Drosophila melanogaster RpL15, Large ribosomal subunit protein eL15 [O17445]

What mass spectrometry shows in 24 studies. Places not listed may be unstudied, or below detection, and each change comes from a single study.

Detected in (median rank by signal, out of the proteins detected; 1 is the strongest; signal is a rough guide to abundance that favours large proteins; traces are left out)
- testis; rank 200 of 5700 (1 study)
- S2 cells; rank 130 of 1400 (1 study)
- male accessory gland; rank 150 of 1500 (1 study)
- S2 cells (Drosophila melanogaster with Cricket paralysis virus); rank 120 of 750 (2 studies, 85 to 150)
- midgut; rank 230 of 1400 (3 studies, 200 to 460)
- larva; rank 520 of 5100 (2 studies, 400 to 640)
- prepupa; rank 610 of 6900 (1 study)
- flight muscle; rank 350 of 2200 (1 study)
- head; rank 500 of 4600 (4 studies, 170 to 570)
- trachea; rank 230 of 700 (1 study)
- whole body; rank 540 of 3100 (3 studies, 540 to 1200)
- female reproductive tract; rank 510 of 1700 (1 study)
- S2R+ cells; rank 1000 of 4200 (1 study)
- preblastoderm embryo extract; rank 1100 of 2500 (1 study)

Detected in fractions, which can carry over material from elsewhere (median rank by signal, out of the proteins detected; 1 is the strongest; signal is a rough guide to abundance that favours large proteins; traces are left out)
- Kc167 cells, nucleus; rank 42 of 3600 (1 study)
- embryo, nucleus; rank 53 of 3600 (1 study)
- L2-4 cells, final pellet; rank 54 of 3300 (1 study)
- L2-4 cells, membranes; rank 88 of 3900 (1 study)
- L2-4 cells, soluble nuclear extract; rank 95 of 3800 (1 study)
- L2-4 cells, cytoplasm; rank 91 of 3300 (1 study)
- S2 cells, lipid droplets; rank 100 of 4100 (1 study)
- embryo, nuclear matrix; rank 57 of 1300 (1 study)
- L2-4 cells, chromatin; rank 160 of 3400 (1 study)
- brain, mitochondria; rank 470 of 2000 (1 study)